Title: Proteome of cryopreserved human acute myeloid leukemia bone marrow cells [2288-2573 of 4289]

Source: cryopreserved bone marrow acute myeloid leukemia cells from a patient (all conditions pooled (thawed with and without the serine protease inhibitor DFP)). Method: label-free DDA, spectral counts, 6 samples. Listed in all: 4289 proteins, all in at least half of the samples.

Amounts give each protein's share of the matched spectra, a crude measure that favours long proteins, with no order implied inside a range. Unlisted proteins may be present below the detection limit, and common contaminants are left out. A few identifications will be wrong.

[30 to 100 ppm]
A0A1W2PRB8 (Cofactor required for Sp1 transcriptional activation subunit 6); ABCF3 (ATP-binding cassette sub-family F member 3); ABHD11 (sn-1-specific diacylglycerol lipase ABHD11); ABHD12 (Lysophosphatidylserine lipase ABHD12); ACO1 (Cytoplasmic aconitate hydratase); ADD3 (Gamma-adducin); ADPRS (ADP-ribosylhydrolase ARH3); ADRM1 (Proteasomal ubiquitin receptor ADRM1); ALDH3A2 (Aldehyde dehydrogenase family 3 member A2); AMPD2 (AMP deaminase 2); APBB1IP (Amyloid beta A4 precursor protein-binding family B member 1-interacting protein); ARF4 (ADP-ribosylation factor 4); ARFGAP2 (ADP-ribosylation factor GTPase-activating protein 2); ARHGAP17 (Rho GTPase-activating protein 17); ARHGAP30 (Rho GTPase-activating protein 30); ARID2 (AT-rich interactive domain-containing protein 2); ATP6V1D (V-type proton ATPase subunit D); BCCIP (BRCA2 and CDKN1A-interacting protein); BLVRA (Biliverdin reductase A); BOD1L1 (Biorientation of chromosomes in cell division protein 1-like 1); BRD3 (Bromodomain-containing protein 3); BRD7 (Bromodomain-containing protein 7); BRK1 (Protein BRICK1).
C8orf82 (UPF0598 protein C8orf82); C9orf78 (Splicing factor C9orf78); CCDC86 (Coiled-coil domain-containing protein 86); CD2BP2 (CD2 antigen cytoplasmic tail-binding protein 2); CD59 (CD59 glycoprotein); CERT1 (Ceramide transfer protein); CFP (Properdin); CGGBP1 (CGG triplet repeat-binding protein 1); CHAF1A (Chromatin assembly factor 1 subunit A); CHMP5 (Charged multivesicular body protein 5); CIZ1 (Cip1-interacting zinc finger protein); CLASP2 (CLIP-associating protein 2); CLN6 (Ceroid-lipofuscinosis neuronal protein 6); CLPTM1L (Lipid scramblase CLPTM1L); COMMD3-BMI1 (COMMD3-BMI1 readthrough); COMMD9 (COMM domain-containing protein 9); COX7A2 (Cytochrome c oxidase subunit 7A2, mitochondrial); CSNK1A1 (Casein kinase I isoform alpha); CTBS (Di-N-acetylchitobiase); CTNND1 (Catenin delta-1); CUL3 (Cullin-3); CWC27 (Spliceosome-associated protein CWC27 homolog); CWF19L1 (CWF19-like protein 1).
CYBA (Cytochrome b-245 light chain); CYBC1 (Cytochrome b-245 chaperone 1); DDAH2 (Putative hydrolase DDAH2); DDI2 (Protein DDI1 homolog 2); DDX51 (ATP-dependent RNA helicase DDX51); DHX16 (Pre-mRNA-splicing factor ATP-dependent RNA helicase DHX16); DHX37 (Probable ATP-dependent RNA helicase DHX37); DNAJB6 (DnaJ homolog subfamily B member 6); DNAJC1 (DnaJ homolog subfamily C member 1); DNMT3A (DNA (cytosine-5)-methyltransferase 3A); EARS2 (Nondiscriminating glutamyl-tRNA synthetase EARS2, mitochondrial); EBP (3-beta-hydroxysteroid-Delta(8),Delta(7)-isomerase); EIF2AK2 (Interferon-induced, double-stranded RNA-activated protein kinase); ELOB (Elongin-B); EMC7 (Endoplasmic reticulum membrane protein complex subunit 7); EML4 (Echinoderm microtubule-associated protein-like 4); EPDR1 (Mammalian ependymin-related protein 1); ERG (Transcriptional regulator ERG); ERGIC3 (Endoplasmic reticulum-Golgi intermediate compartment protein 3); EVL (Ena/VASP-like protein); EXOC4 (Exocyst complex component 4); EXOSC5 (Exosome complex component RRP46); EXOSC6 (Exosome complex component MTR3).
EXOSC8 (Exosome complex component RRP43); EXOSC9 (Exosome complex component RRP45); FASTKD2 (FAST kinase domain-containing protein 2, mitochondrial); FHL3 (Four and a half LIM domains protein 3); FIS1 (Mitochondrial fission 1 protein); FNBP1 (Formin-binding protein 1); GADD45GIP1 (Large ribosomal subunit protein mL64); GALE (UDP-glucose 4-epimerase); GBA1 (Lysosomal acid glucosylceramidase); GET4 (Golgi to ER traffic protein 4 homolog); GGCT (Gamma-glutamylcyclotransferase); GLIPR2 (Golgi-associated plant pathogenesis-related protein 1); GLUL (Glutamine synthetase); GM2A (Ganglioside GM2 activator); GNAQ (Guanine nucleotide-binding protein G(q) subunit alpha); GNAS (Guanine nucleotide-binding protein G(s) subunit alpha isoforms XLas); GNG5 (Guanine nucleotide-binding protein G(I)/G(S)/G(O) subunit gamma-5); GPATCH8 (G patch domain-containing protein 8); GPX4 (Phospholipid hydroperoxide glutathione peroxidase GPX4); GRK2 (Beta-adrenergic receptor kinase 1); GRWD1 (Glutamate-rich WD repeat-containing protein 1); GTSF1 (Gametocyte-specific factor 1); GYG1 (Glycogenin-1).
H2AC20/H2AC18 (Histone H2A type 2-C); H2AC21 (Histone H2A type 2-B); H3-7 (Histone H3-7); HBS1L (HBS1-like protein); HDHD2 (Haloacid dehalogenase-like hydrolase domain-containing protein 2); HLA-DPA1 (HLA class II histocompatibility antigen, DP alpha 1 chain); HMGN1 (Non-histone chromosomal protein HMG-14); HTATIP2 (Protein HTATIP2); HYPK (Huntingtin-interacting protein K); IGLL1 (Immunoglobulin lambda-like polypeptide 1); ILK (Scaffold protein ILK); IMPA1 (Inositol monophosphatase 1); INTS1 (Integrator complex subunit 1); INTS13 (Integrator complex subunit 13); INTS14 (Integrator complex subunit 14); ISCU (Iron-sulfur cluster assembly enzyme ISCU); ISY1 (Pre-mRNA-splicing factor ISY1 homolog); IWS1 (Protein IWS1 homolog); JAGN1 (Protein jagunal homolog 1); JPT2 (Jupiter microtubule associated homolog 2); KIF22 (Kinesin-like protein KIF22); KPNA3 (Importin subunit alpha-4); LEMD2 (LEM domain-containing protein 2).
LGALS3 (Galectin-3); LNPK (Endoplasmic reticulum junction formation protein lunapark); LRP1 (Prolow-density lipoprotein receptor-related protein 1); LSM5 (U6 snRNA-associated Sm-like protein LSm5); LSM6 (U6 snRNA-associated Sm-like protein LSm6); LSM7 (U6 snRNA-associated Sm-like protein LSm7); LYPLA2 (Acyl-protein thioesterase 2); LYPLAL1 (Lysophospholipase-like protein 1); MAPRE2 (Microtubule-associated protein RP/EB family member 2); MAZ (Myc-associated zinc finger protein); MBD3 (Methyl-CpG-binding domain protein 3); MCAT (Malonyl-CoA-acyl carrier protein transacylase, mitochondrial); MECP2 (Methyl-CpG-binding protein 2); MECR (Enoyl-[acyl-carrier-protein] reductase, mitochondrial); MEPCE (7SK snRNA methylphosphate capping enzyme); METTL3 (N(6)-adenosine-methyltransferase catalytic subunit METTL3); MFSD10 (Major facilitator superfamily domain-containing protein 10); MGST1 (Microsomal glutathione S-transferase 1); MICAL1 ([F-actin]-monooxygenase MICAL1); MMS19 (MMS19 nucleotide excision repair protein homolog); MPDU1 (Mannose-P-dolichol utilization defect 1 protein); MRM3 (rRNA methyltransferase 3, mitochondrial); MRPL10 (Large ribosomal subunit protein uL10m).
MRPL18 (Large ribosomal subunit protein uL18m); MRPL23 (Large ribosomal subunit protein uL23m); MRPL27 (Large ribosomal subunit protein bL27m); MRPL32 (Large ribosomal subunit protein bL32m); MRPL39 (Large ribosomal subunit protein mL39); MRPL43 (Large ribosomal subunit protein mL43); MRPS10 (Small ribosomal subunit protein uS10m); MRPS28 (Small ribosomal subunit protein bS1m); MRPS5 (Small ribosomal subunit protein uS5m); MSRA (Mitochondrial peptide methionine sulfoxide reductase); MYADM (Myeloid-associated differentiation marker); MYCBP (c-Myc-binding protein); NAAA (N-acylethanolamine-hydrolyzing acid amidase); NBN (Nibrin); NCF4 (Neutrophil cytosol factor 4); NCOR1 (Nuclear receptor corepressor 1); NCSTN (Nicastrin); NDUFAF4 (NADH dehydrogenase [ubiquinone] 1 alpha subcomplex assembly factor 4); NDUFB6 (NADH dehydrogenase [ubiquinone] 1 beta subcomplex subunit 6); NDUFS4 (NADH dehydrogenase [ubiquinone] iron-sulfur protein 4, mitochondrial); NELFB (Negative elongation factor B); NELFE (Negative elongation factor E); NIBAN1 (Protein Niban 1).
NIT1 (Deaminated glutathione amidase); NME3 (Nucleoside diphosphate kinase 3); NSUN5 (28S rRNA (cytosine-C(5))-methyltransferase); NT5C (5'(3')-deoxyribonucleotidase, cytosolic type); NUCKS1 (Nuclear ubiquitous casein and cyclin-dependent kinase substrate 1); NUDT1 (Oxidized purine nucleoside triphosphate hydrolase); NUDT19 (Acyl-coenzyme A diphosphatase NUDT19); OCIAD2 (OCIA domain-containing protein 2); OSGEP (tRNA N6-adenosine threonylcarbamoyltransferase); PAK1IP1 (p21-activated protein kinase-interacting protein 1); PAM16 (Mitochondrial import inner membrane translocase subunit TIM16); PARVG (Gamma-parvin); PAXBP1 (PAX3- and PAX7-binding protein 1); PCID2 (PCI domain-containing protein 2); PDCD10 (Programmed cell death protein 10); PEF1 (Peflin); PFDN2 (Prefoldin subunit 2); PHF10 (PHD finger protein 10); PHF14 (PHD finger protein 14); PHPT1 (14 kDa phosphohistidine phosphatase); PIGK (GPI-anchor transamidase); PKN1 (Serine/threonine-protein kinase N1); PLBD1 (Phospholipase B-like 1).
PLXNB2 (Plexin-B2); PNKD (Probable thioesterase PNKD); POLD2 (DNA polymerase delta subunit 2); PPIL3 (Peptidyl-prolyl cis-trans isomerase-like 3); PPIL4 (Peptidyl-prolyl cis-trans isomerase-like 4); PPIP5K2 (Inositol hexakisphosphate and diphosphoinositol-pentakisphosphate kinase 2); PPME1 (Protein phosphatase methylesterase 1); PPP6R1 (Serine/threonine-protein phosphatase 6 regulatory subunit 1); PQBP1 (Polyglutamine-binding protein 1); PRKRA (Interferon-inducible double-stranded RNA-dependent protein kinase activator A); PRPSAP1 (Phosphoribosyl pyrophosphate synthase-associated protein 1); PRRC2A (Protein PRRC2A); PSMF1 (Proteasome inhibitor PI31 subunit); PTGR3 (Prostaglandin reductase 3); PTPA (Serine/threonine-protein phosphatase 2A activator); PTPN23 (Tyrosine-protein phosphatase non-receptor type 23); PTTG1IP (Pituitary tumor-transforming gene 1 protein-interacting protein); PXN (Paxillin); QPRT (Nicotinate-nucleotide pyrophosphorylase [carboxylating]); RAB11FIP1 (Rab11 family-interacting protein 1); RAB31 (Ras-related protein Rab-31); RAB37 (Ras-related protein Rab-37); RAB5B (Ras-related protein Rab-5B).
RAB8A (Ras-related protein Rab-8A); RAC1 (Ras-related C3 botulinum toxin substrate 1); RAP1GDS1 (Rap1 GTPase-GDP dissociation stimulator 1); RBM34 (RNA-binding protein 34); RBM5 (RNA-binding protein 5); RCC1L (RCC1-like G exchanging factor-like protein); RETREG3 (Reticulophagy regulator 3); RNASEH2A (Ribonuclease H2 subunit A); RP2 (Protein XRP2); RPAP3 (RNA polymerase II-associated protein 3); RPE (Ribulose-phosphate 3-epimerase); RPS25 (Small ribosomal subunit protein eS25); RRP7A (Ribosomal RNA-processing protein 7 homolog A); RSU1 (Ras suppressor protein 1); RTCA (RNA 3'-terminal phosphate cyclase); RTN3 (Reticulon-3); S100A6 (Protein S100-A6); SAP30BP (SAP30-binding protein); SASH3 (SAM and SH3 domain-containing protein 3); SDF2 (Stromal cell-derived factor 2); SDR39U1 (Epimerase family protein SDR39U1); SEC24D (Protein transport protein Sec24D); SEC61B (Protein transport protein Sec61 subunit beta).
SELENOH (Selenoprotein H); SETD2 (Histone-lysine N-methyltransferase SETD2); SH3BP1 (SH3 domain-binding protein 1); SKAP2 (Src kinase-associated phosphoprotein 2); SLC25A19 (Mitochondrial thiamine pyrophosphate carrier); SLC2A3/SLC2A14 (Solute carrier family 2, facilitated glucose transporter member 3); SMAP (Small acidic protein); SMC5 (Structural maintenance of chromosomes protein 5); SOAT1 (Sterol O-acyltransferase 1); SP1 (Transcription factor Sp1); SPAG9 (C-Jun-amino-terminal kinase-interacting protein 4); SPOUT1 (28S rRNA (uridine-N(3))-methyltransferase); SPRYD4 (SPRY domain-containing protein 4); SQSTM1 (Sequestosome-1); STAT5B (Signal transducer and activator of transcription 5B); STAU1 (Double-stranded RNA-binding protein Staufen homolog 1); STRBP (Spermatid perinuclear RNA-binding protein); STUB1 (E3 ubiquitin-protein ligase CHIP); STX18 (Syntaxin-18); STX4 (Syntaxin-4); STX5 (Syntaxin-5); SUGP2 (SURP and G-patch domain-containing protein 2); TAOK3 (Serine/threonine-protein kinase TAO3).
TARS2 (Threonine--tRNA ligase, mitochondrial); TFG (Protein TFG); THBS1 (Thrombospondin-1); TIAL1 (Nucleolysin TIAR); TIMM23 (Mitochondrial import inner membrane translocase subunit Tim23); TIMMDC1 (Complex I assembly factor TIMMDC1, mitochondrial); TMEM126A (Transmembrane protein 126A); TMEM33 (Transmembrane protein 33); TNFAIP8L2 (Tumor necrosis factor alpha-induced protein 8-like protein 2); TOMM20 (Mitochondrial import receptor subunit TOM20 homolog); TOMM34 (Mitochondrial import receptor subunit TOM34); TRIAP1 (TP53-regulated inhibitor of apoptosis 1); TRNT1 (CCA tRNA nucleotidyltransferase 1, mitochondrial); TUBA4A (Tubulin alpha-4A chain); TUBB2B (Tubulin beta-2B chain); TYMS (Thymidylate synthase); UBQLN4 (Ubiquilin-4); UBXN7 (UBX domain-containing protein 7); UFC1 (Ubiquitin-fold modifier-conjugating enzyme 1); UGDH (UDP-glucose 6-dehydrogenase); UIMC1 (BRCA1-A complex subunit RAP80); VPS16 (Vacuolar protein sorting-associated protein 16 homolog); VPS26B (Vacuolar protein sorting-associated protein 26B).
VPS4B (Vacuolar protein sorting-associated protein 4B); WAPL (Wings apart-like protein homolog); WDFY1 (WD repeat and FYVE domain-containing protein 1); WDHD1 (WD repeat and HMG-box DNA-binding protein 1); WDR46 (WD repeat-containing protein 46); ZFPL1 (Zinc finger protein-like 1); ZMYM4 (Zinc finger MYM-type protein 4); ZNF146 (Zinc finger protein OZF); ZNF384 (Zinc finger protein 384); ZNF512 (Zinc finger protein 512).